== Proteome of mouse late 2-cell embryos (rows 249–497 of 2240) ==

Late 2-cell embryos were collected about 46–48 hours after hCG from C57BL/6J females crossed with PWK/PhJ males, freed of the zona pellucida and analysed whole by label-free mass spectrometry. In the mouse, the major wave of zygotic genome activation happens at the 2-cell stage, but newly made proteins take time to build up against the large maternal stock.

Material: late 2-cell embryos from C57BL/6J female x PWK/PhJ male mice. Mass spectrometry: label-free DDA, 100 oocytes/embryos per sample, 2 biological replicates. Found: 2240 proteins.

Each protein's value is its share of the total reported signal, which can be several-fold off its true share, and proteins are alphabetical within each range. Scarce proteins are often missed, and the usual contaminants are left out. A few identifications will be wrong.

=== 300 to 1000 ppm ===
• Actr3 (Actin-related protein 3) [Q99JY9]
• Adk (Adenosine kinase) [P55264]
• Adprh (ADP-ribosylhydrolase ARH1) [P54923]
• Ahcy (Adenosylhomocysteinase) [P50247]
• Arf1/Arf3 (ADP-ribosylation factor 1) [P84078]
• Arl8b (ADP-ribosylation factor-like protein 8B) [Q9CQW2]
• Atp6v1b2 (V-type proton ATPase subunit B, brain isoform) [P62814]
• Cisd1 (CDGSH iron-sulfur domain-containing protein 1) [Q91WS0]
• Cops5 (COP9 signalosome complex subunit 5) [O35864]
• Cops7a (COP9 signalosome complex subunit 7a) [Q9CZ04]
• Ctps1 (CTP synthase 1) [P70698]
• Dlat (Dihydrolipoyllysine-residue acetyltransferase component of pyruvate dehydrogenase complex, mitochondrial) [Q8BMF4]
• Dnajc7 (DnaJ homolog subfamily C member 7) [Q9QYI3]
• Edc4 (Enhancer of mRNA-decapping protein 4) [Q3UJB9]
• Eef1d (Elongation factor 1-delta) [P57776]
• Eprs1 (Bifunctional glutamate/proline--tRNA ligase) [Q8CGC7]
• Galm (Galactose mutarotase) [Q8K157]
• Glrx3 (Glutaredoxin-3) [Q9CQM9]
• Gstt2 (Glutathione S-transferase theta-2) [Q61133]
• H4c1 (Histone H4) [P62806]
• Hist1h2bp/H2bc12/H2bc4/… (Histone H2B type 1-P) [Q8CGP2]
• Hsd17b4 (Peroxisomal multifunctional enzyme type 2) [P51660]
• Map4 (Microtubule-associated protein 4) [P27546]
• Mgst3 (Glutathione S-transferase 3, mitochondrial) [Q9CPU4]
• Myl6 (Myosin light polypeptide 6) [Q60605]
• Pacsin2 (Protein kinase C and casein kinase substrate in neurons protein 2) [Q9WVE8]
• Pafah1b1 (Platelet-activating factor acetylhydrolase IB subunit beta) [P63005]
• Pdcd5 (Programmed cell death protein 5) [P56812]
• Prune1 (Exopolyphosphatase PRUNE1) [Q8BIW1]
• Rab6a (Ras-related protein Rab-6A) [P35279]
• Rars1 (Arginine--tRNA ligase, cytoplasmic) [Q9D0I9]
• Rbbp7 (Histone-binding protein RBBP7) [Q60973]
• Rpe (Ribulose-phosphate 3-epimerase) [Q8VEE0]
• Rpn1 (Dolichyl-diphosphooligosaccharide--protein glycosyltransferase subunit 1) [Q91YQ5]
• Rpn2 (Dolichyl-diphosphooligosaccharide--protein glycosyltransferase subunit 2) [Q9DBG6]
• Tacc3 (Transforming acidic coiled-coil-containing protein 3) [Q9JJ11]
• Tsc22d1 (TSC22 domain family protein 1) [P62500]
• Ubr4 (E3 ubiquitin-protein ligase UBR4) [A2AN08]
• Uchl3/Uchl4 (Ubiquitin carboxyl-terminal hydrolase isozyme L3) [Q9JKB1]
• Upp1 (Uridine phosphorylase 1) [P52624]
• Uso1 (General vesicular transport factor p115) [Q9Z1Z0]
• Vat1 (Synaptic vesicle membrane protein VAT-1 homolog) [Q62465]
• Vdac1 (Non-selective voltage-gated ion channel VDAC1) [Q60932]
• Ywhah (14-3-3 protein eta) [P68510]

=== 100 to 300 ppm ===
• Aco2 (Aconitate hydratase, mitochondrial) [Q99KI0]
• Acsl1 (Long-chain-fatty-acid--CoA ligase 1) [P41216]
• Actr2 (Actin-related protein 2) [P61161]
• Adh5 (Alcohol dehydrogenase class-3) [P28474]
• Afdn (Afadin) [Q9QZQ1]
• Aifm1 (Apoptosis-inducing factor 1, mitochondrial) [Q9Z0X1]
• Anp32b (Acidic leucine-rich nuclear phosphoprotein 32 family member B) [Q9EST5]
• Apoo (MICOS complex subunit Mic26) [Q9DCZ4]
• Arcn1 (Coatomer subunit delta) [Q5XJY5]
• Arih1 (E3 ubiquitin-protein ligase ARIH1) [Q9Z1K5]
• Atg16l1 (Autophagy-related protein 16-1) [Q8C0J2]
• Atg5 (Autophagy protein 5) [Q99J83]
• Atl1 (Atlastin-1) [Q8BH66]
• Atl3 (Atlastin-3) [Q91YH5]
• Atp2c1 (Calcium-transporting ATPase type 2C member 1) [Q80XR2]
• Atp5pd (ATP synthase peripheral stalk subunit d, mitochondrial) [Q9DCX2]
• C1qbp (Complement component 1 Q subcomponent-binding protein, mitochondrial) [O35658]
• Cap1 (Adenylyl cyclase-associated protein 1) [P40124]
• Capza2 (F-actin-capping protein subunit alpha-2) [P47754]
• Capzb (F-actin-capping protein subunit beta) [P47757]
• Ccdc6 (Coiled-coil domain-containing protein 6) [D3YZP9]
• Cdc42 (Cell division control protein 42 homolog) [P60766]
• Cdk1 (Cyclin-dependent kinase 1) [P11440]
• Cdk5 (Cyclin-dependent kinase 5) [P49615]
• Ckap5 (Cytoskeleton-associated protein 5) [A2AGT5]
• Copb2 (Coatomer subunit beta') [O55029]
• Copg1 (Coatomer subunit gamma-1) [Q9QZE5]
• Cops8 (COP9 signalosome complex subunit 8) [Q8VBV7]
• Coro1c (Coronin-1C) [Q9WUM4]
• Cox5a (Cytochrome c oxidase subunit 5A, mitochondrial) [P12787]
• Cox6b1 (Cytochrome c oxidase subunit 6B1) [P56391]
• Cpt2 (Carnitine O-palmitoyltransferase 2, mitochondrial) [P52825]
• Creld2 (Protein disulfide isomerase Creld2) [Q9CYA0]
• Ctps2 (CTP synthase 2) [P70303]
• Cyb5b (Cytochrome b5 type B) [Q9CQX2]
• Cyrib (CYFIP-related Rac1 interactor B) [Q921M7]
• Daglb (Diacylglycerol lipase-beta) [Q91WC9]
• Dcakd (Dephospho-CoA kinase domain-containing protein) [Q8BHC4]
• Dcp1a (mRNA-decapping enzyme 1A) [Q91YD3]
• Ddi2 (Protein DDI1 homolog 2) [A2ADY9]
• Ddt (D-dopachrome decarboxylase) [O35215]
• Ddx1 (ATP-dependent RNA helicase DDX1) [Q91VR5]
• Ddx3x/D1Pas1 (ATP-dependent RNA helicase DDX3X) [Q62167]
• Ddx6 (Probable ATP-dependent RNA helicase DDX6) [P54823]
• Diaph1 (Protein diaphanous homolog 1) [O08808]
• Dnaja1 (DnaJ homolog subfamily A member 1) [P63037]
• Dnajb4 (DnaJ homolog subfamily B member 4) [Q9D832]
• Dynll1 (Dynein light chain 1, cytoplasmic) [P63168]
• Eef1b (Elongation factor 1-beta) [O70251]
• Eef2k (Eukaryotic elongation factor 2 kinase) [O08796]
• Ehd4 (EH domain-containing protein 4) [Q9EQP2]
• Eif2s1 (Eukaryotic translation initiation factor 2 subunit 1) [Q6ZWX6]
• Eif2s2 (Eukaryotic translation initiation factor 2 subunit 2) [Q99L45]
• Eif2s3x/Eif2s3y (Eukaryotic translation initiation factor 2 subunit 3, X-linked) [Q9Z0N1]
• Eif4e3 (Eukaryotic translation initiation factor 4E type 3) [Q9DBB5]
• Elob (Elongin-B) [P62869]
• Etfa (Electron transfer flavoprotein subunit alpha, mitochondrial) [Q99LC5]
• Fam151a (Protein FAM151A) [Q8QZW3]
• Fam3c (Protein FAM3C) [Q91VU0]
• Fkbp2 (Peptidyl-prolyl cis-trans isomerase FKBP2) [P45878]
• Fkbp4 (Peptidyl-prolyl cis-trans isomerase FKBP4) [P30416]
• Ganab (Neutral alpha-glucosidase AB) [Q8BHN3]
• Gars1 (Glycine--tRNA ligase) [Q9CZD3]
• Gatd3 (Glutamine amidotransferase-like class 1 domain-containing protein 3, mitochondrial) [Q9D172]
• Gcat (2-amino-3-ketobutyrate coenzyme A ligase, mitochondrial) [O88986]
• Get3 (ATPase GET3) [O54984]
• Glmn (Glomulin) [Q8BZM1]
• Glud1 (Glutamate dehydrogenase 1, mitochondrial) [P26443]
• Gmps (GMP synthase [glutamine-hydrolyzing]) [Q3THK7]
• Grhpr (Glyoxylate reductase/hydroxypyruvate reductase) [Q91Z53]
• Gsta4 (Glutathione S-transferase A4) [P24472]
• Hadha (Trifunctional enzyme subunit alpha, mitochondrial) [Q8BMS1]
• Hadhb (Trifunctional enzyme subunit beta, mitochondrial) [Q99JY0]
• Hint1 (Adenosine 5'-monophosphoramidase HINT1) [P70349]
• Hnrnpa1 (Heterogeneous nuclear ribonucleoprotein A1) [P49312]
• Hnrnpa3 (Heterogeneous nuclear ribonucleoprotein A3) [Q8BG05]
• Hnrnpk (Heterogeneous nuclear ribonucleoprotein K) [P61979]
• Hpcal1 (Hippocalcin-like protein 1) [P62748]
• Hsd17b10 (3-hydroxyacyl-CoA dehydrogenase type-2) [O08756]
• Hspa4l (Heat shock 70 kDa protein 4L) [P48722]
• Huwe1 (E3 ubiquitin-protein ligase HUWE1) [Q7TMY8]
• Iars1 (Isoleucine--tRNA ligase, cytoplasmic) [Q8BU30]
• Idh1 (Isocitrate dehydrogenase [NADP] cytoplasmic) [O88844]
• Igbp1 (Immunoglobulin-binding protein 1) [Q61249]
• Ipo9 (Importin-9) [Q91YE6]
• Iqgap2 (Ras GTPase-activating-like protein IQGAP2) [Q3UQ44]
• Isyna1 (Inositol-3-phosphate synthase 1) [Q9JHU9]
• Itsn2 (Intersectin-2) [Q9Z0R6]
• Jpt2 (Jupiter microtubule associated homolog 2) [Q6PGH2]
• Kdm2b (Lysine-specific demethylase 2B) [Q6P1G2]
• Kgd4 (Alpha-ketoglutarate dehydrogenase component 4) [Q9CQX8]
• Ktn1 (Kinectin) [Q61595]
• Lamp1 (Lysosome-associated membrane glycoprotein 1) [P11438]
• Lman2 (Vesicular integral-membrane protein VIP36) [Q9DBH5]
• Lrrc47 (Leucine-rich repeat-containing protein 47) [Q505F5]
• Lsm2 (U6 snRNA-associated Sm-like protein LSm2) [O35900]
• Lsm5 (U6 snRNA-associated Sm-like protein LSm5) [P62322]
• Mapre1 (Microtubule-associated protein RP/EB family member 1) [Q61166]
• Mapre2 (Microtubule-associated protein RP/EB family member 2) [Q8R001]
• Me2 (NAD-dependent malic enzyme, mitochondrial) [Q99KE1]
• Mms19 (MMS19 nucleotide excision repair protein homolog) [Q9D071]
• Mtco2 (Cytochrome c oxidase subunit 2) [P00405]
• Mthfd1 (C-1-tetrahydrofolate synthase, cytoplasmic) [Q922D8]
• Mtpn (Myotrophin) [P62774]
• Myl12b/Myl9 (Myosin regulatory light chain 12B) [Q3THE2]
• Myo5b (Unconventional myosin-Vb) [P21271]
• Nans (N-acetylneuraminate-9-phosphate synthase) [Q99J77]
• Nap1l1 (Nucleosome assembly protein 1-like 1) [P28656]
• Napa (Alpha-soluble NSF attachment protein) [Q9DB05]
• Nasp (Nuclear autoantigenic sperm protein) [Q99MD9]
• Naxe (NAD(P)H-hydrate epimerase) [Q8K4Z3]
• Nceh1 (Neutral cholesterol ester hydrolase 1) [Q8BLF1]
• Ncl (Nucleolin) [P09405]
• Ndufa4 (Cytochrome c oxidase subunit NDUFA4) [Q62425]
• Nedd8 (Ubiquitin-like protein NEDD8) [P29595]
• Nexn (Nexilin) [Q7TPW1]
• Npm1 (Nucleophosmin) [Q61937]
• Nsfl1c (NSFL1 cofactor p47) [Q9CZ44]
• Nutf2 (Nuclear transport factor 2) [P61971]
• Oog1 (Oogenesin-1) [E9Q5G7]
• Opa1 (Dynamin-like GTPase OPA1, mitochondrial) [P58281]
• Pabpc1 (Polyadenylate-binding protein 1) [P29341]
• Pafah1b3 (Platelet-activating factor acetylhydrolase IB subunit alpha1) [Q61205]
• Paip1 (Polyadenylate-binding protein-interacting protein 1) [Q8VE62]
• Pc (Pyruvate carboxylase, mitochondrial) [Q05920]
• Pdhb (Pyruvate dehydrogenase E1 component subunit beta, mitochondrial) [Q9D051]
• Pdzk1 (Na(+)/H(+) exchange regulatory cofactor NHE-RF3) [Q9JIL4]
• Pfdn2 (Prefoldin subunit 2) [O70591]
• Pfdn5 (Prefoldin subunit 5) [Q9WU28]
• Pgam1 (Phosphoglycerate mutase 1) [Q9DBJ1]
• Pgls (6-phosphogluconolactonase) [Q9CQ60]
• Pgm1 (Phosphoglucomutase-1) [Q9D0F9]
• Pgm2l1 (Glucose 1,6-bisphosphate synthase) [Q8CAA7]
• Phb2 (Prohibitin-2) [O35129]
• Plin3 (Perilipin-3) [Q9DBG5]
• Polr2d (DNA-directed RNA polymerase II subunit RPB4) [Q9D7M8]
• Polr2g (DNA-directed RNA polymerase II subunit RPB7) [P62488]
• Ppib (Peptidyl-prolyl cis-trans isomerase B) [P24369]
• Ppp2ca (Serine/threonine-protein phosphatase 2A catalytic subunit alpha isoform) [P63330]
• Psma5 (Proteasome subunit alpha type-5) [Q9Z2U1]
• Psma6 (Proteasome subunit alpha type-6) [Q9QUM9]
• Psma7 (Proteasome subunit alpha type-7) [Q9Z2U0]
• Psmc2 (26S proteasome regulatory subunit 7) [P46471]
• Psmc3 (26S proteasome regulatory subunit 6A) [O88685]
• Psmd2 (26S proteasome non-ATPase regulatory subunit 2) [Q8VDM4]
• Psmd9 (26S proteasome non-ATPase regulatory subunit 9) [Q9CR00]
• Psmf1 (Proteasome inhibitor PI31 subunit) [Q8BHL8]
• Pycr3 (Pyrroline-5-carboxylate reductase 3) [Q9DCC4]
• Qars1 (Glutamine--tRNA ligase) [Q8BML9]
• Qdpr (Dihydropteridine reductase) [Q8BVI4]
• Rab1b (Ras-related protein Rab-1B) [Q9D1G1]
• Rab21 (Ras-related protein Rab-21) [P35282]
• Rab3d (Ras-related protein Rab-3D) [P35276]
• Rab3gap1 (Rab3 GTPase-activating protein catalytic subunit) [Q80UJ7]
• Rab3gap2 (Rab3 GTPase-activating protein non-catalytic subunit) [Q8BMG7]
• Rab5c (Ras-related protein Rab-5C) [P35278]
• Rac1/Rac3/Rac2 (Ras-related C3 botulinum toxin substrate 1) [P63001]
• Rack1 (Small ribosomal subunit protein RACK1) [P68040]
• Rgn (Regucalcin) [Q64374]
• Rhot1 (Mitochondrial Rho GTPase 1) [Q8BG51]
• Rmdn3 (Regulator of microtubule dynamics protein 3) [Q3UJU9]
• Rplp0 (Large ribosomal subunit protein uL10) [P14869]
• Rplp2 (Large ribosomal subunit protein P2) [P99027]
• Rps2 (Small ribosomal subunit protein uS5) [P25444]
• Rpsa (Small ribosomal subunit protein uS2) [P14206]
• Rragc (Ras-related GTP-binding protein C) [Q99K70]
• Sars1 (Serine--tRNA ligase, cytoplasmic) [P26638]
• Scfd1 (Sec1 family domain-containing protein 1) [Q8BRF7]
• Scp2 (Sterol carrier protein 2) [P32020]
• Sdha (Succinate dehydrogenase [ubiquinone] flavoprotein subunit, mitochondrial) [Q8K2B3]
• Sh3bgrl3 (SH3 domain-binding glutamic acid-rich-like protein 3) [Q91VW3]
• Slc25a4 (ADP/ATP translocase 1) [P48962]
• Srm (Spermidine synthase) [Q64674]
• Stat3 (Signal transducer and activator of transcription 3) [P42227]
• Stoml2 (Stomatin-like protein 2, mitochondrial) [Q99JB2]
• Strn (Striatin) [O55106]
• Sub1 (Activated RNA polymerase II transcriptional coactivator p15) [P11031]
• Sypl1 (Synaptophysin-like protein 1) [O09117]
• Tbca (Tubulin-specific chaperone A) [P48428]
• Tcl1b1 (Protein TCL1B1) [P56840]
• Tcl1b2 (Protein TCL1B2) [P56841]
• Timm44 (Mitochondrial import inner membrane translocase subunit TIM44) [O35857]
• Tm9sf2 (Transmembrane 9 superfamily member 2) [P58021]
• Tmed10 (Transmembrane emp24 domain-containing protein 10) [Q9D1D4]
• Tnpo1 (Transportin-1) [Q8BFY9]
• Tpd52l2 (Tumor protein D54) [Q9CYZ2]
• Tpmt (Thiopurine S-methyltransferase) [O55060]
• Tpp2 (Tripeptidyl-peptidase 2) [Q64514]
• Tubb3 (Tubulin beta-3 chain) [Q9ERD7]
• Tufm (Elongation factor Tu, mitochondrial) [Q8BFR5]
• Ube2g1 (Ubiquitin-conjugating enzyme E2 G1) [P62254]
• Ube2m (NEDD8-conjugating enzyme Ubc12) [P61082]
• Ube2n (Ubiquitin-conjugating enzyme E2 N) [P61089]
• Ubqln1 (Ubiquilin-1) [Q8R317]
• Uqcrc1 (Cytochrome b-c1 complex subunit 1, mitochondrial) [Q9CZ13]
• Uqcrc2 (Cytochrome b-c1 complex subunit 2, mitochondrial) [Q9DB77]
• Usp15 (Ubiquitin carboxyl-terminal hydrolase 15) [Q8R5H1]
• Usp5 (Ubiquitin carboxyl-terminal hydrolase 5) [P56399]
• Usp7 (Ubiquitin carboxyl-terminal hydrolase 7) [Q6A4J8]
• Vac14 (Protein VAC14 homolog) [Q80WQ2]
• Vamp7 (Vesicle-associated membrane protein 7) [P70280]
• Vbp1 (Prefoldin subunit 3) [P61759]
• Vps35 (Vacuolar protein sorting-associated protein 35) [Q9EQH3]
• Xpo1 (Exportin-1) [Q6P5F9]
• Xpo7 (Exportin-7) [Q9EPK7]